## Proteins co-purifying with GFP-tagged SNA-3 from Caenorhabditis elegans embryo extract

SNA-3 is a nematode-specific nuclear protein with three NADAR domains and is needed for SL1 spliced leader trans-splicing. The endogenous sna-3 gene was fused to GFP by CRISPR. Embryonic extract from these worms was incubated with anti-GFP nanobody beads or with plain agarose beads, and the bound proteins were compared.

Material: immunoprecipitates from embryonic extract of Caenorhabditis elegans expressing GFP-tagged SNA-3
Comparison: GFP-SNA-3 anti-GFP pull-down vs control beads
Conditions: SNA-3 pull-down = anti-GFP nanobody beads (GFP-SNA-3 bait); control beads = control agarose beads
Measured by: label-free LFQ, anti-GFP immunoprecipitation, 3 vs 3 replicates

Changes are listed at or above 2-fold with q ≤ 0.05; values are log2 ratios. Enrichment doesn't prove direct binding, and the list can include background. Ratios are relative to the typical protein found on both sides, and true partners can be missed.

Of 650 proteins compared, 2 were enriched.

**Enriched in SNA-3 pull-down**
NADAR domain-containing protein (sna-3) [Q9GYR5]: +7.3, 3/3 agree, q=4e-05
Probable small nuclear ribonucleoprotein-associated protein B (snr-2) [P91918]: +2.1, 3/3 agree, q=0.04

The bait SNA-3 is by far the most enriched protein. The other protein passing the strict enrichment test is SNR-2, the Sm B protein of the snRNP core ring, which points to a link with snRNP particles. Partners that bind less tightly or less abundantly may fall below this threshold.